== At3g05100 (S-adenosyl-L-methionine-dependent methyltransferases superfamily protein), Arabidopsis thaliana ==

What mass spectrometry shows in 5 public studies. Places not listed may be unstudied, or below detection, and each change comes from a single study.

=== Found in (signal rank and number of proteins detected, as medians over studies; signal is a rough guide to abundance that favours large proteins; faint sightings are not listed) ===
• seedling: no. 3200 of 5400 (2 studies)
• whole plant: no. 5000 of 10000 (1 study)

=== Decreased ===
• seeds of Arabidopsis thaliana accession Cvi-0 vs seeds of Arabidopsis thaliana accession Col-0 | Cvi-0 vs Col-0, imbibed seeds, monosomal fraction | 2.2x (n=3)
• seeds of Arabidopsis thaliana accession Cvi-0 vs seeds of Arabidopsis thaliana accession Col-0 | Cvi-0 vs Col-0, imbibed seeds, polysomal fraction | 5x (n=3)
• Arabidopsis thaliana plants | carbon starvation vs control with carbon, in atg8 nine-gene mutant | 3.6x (n=4)